PP_3094 (Type VI secretion system lipoprotein TssJ) in Pseudomonas putida

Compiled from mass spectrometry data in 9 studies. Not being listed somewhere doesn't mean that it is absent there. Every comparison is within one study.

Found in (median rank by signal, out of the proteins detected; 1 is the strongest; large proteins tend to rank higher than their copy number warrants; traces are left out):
* cultured cells — #950 of 1900 (9 studies, middle half 580 to 1600)

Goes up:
* fleQ deletion vs parent strain, in engineered Pseudomonas putida KT2440 strain 2162 cells: 4.9× (n=4)
* p-coumarate added to D-alanine and L-malate vs D-alanine and L-malate alone, in engineered Pseudomonas putida KT2440 strain grown in M9 minimal medium: 1.7× (n=3)
* evolved strain LSM1 vs parental strain JE3692, both in glucose minimal medium, in cells of engineered Pseudomonas putida KT2440 strains: 3.2× (n=4)
* evolved strain LSM1 vs parental strain JE3692, both in high sugar mixture medium, in cells of engineered Pseudomonas putida KT2440 strains: 10× (n=4)
* 0.2 mM NaF vs no NaF in crcB deletion, in Pseudomonas putida KT2440 cells in early exponential growth: 2.2× (n=3)

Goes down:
* gacA deletion vs parent strain, in engineered Pseudomonas putida KT2440 strain 2162 cells: quantified only in parent 2162 (n=4)
* acetate-evolved clone vs parental strain, both grown in 100 mM acetate, in genome-reduced Pseudomonas putida KT2440 SEM1.4 cells grown on acetate minimal medium: quantified only in Parental (n=4)

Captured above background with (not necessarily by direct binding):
* PQQ2 probe vs native PQQ, in Pseudomonas putida KT2440 cells labeled in situ and enriched on streptavidin: quantified only in PQQ2 probe (n=4)
* PQQ4 probe vs native PQQ, in Pseudomonas putida KT2440 cells labeled in situ and enriched on streptavidin: quantified only in PQQ4 probe (n=4)
* PQQ6 probe vs native PQQ, in Pseudomonas putida KT2440 cells labeled in situ and enriched on streptavidin: quantified only in PQQ6 probe (n=4)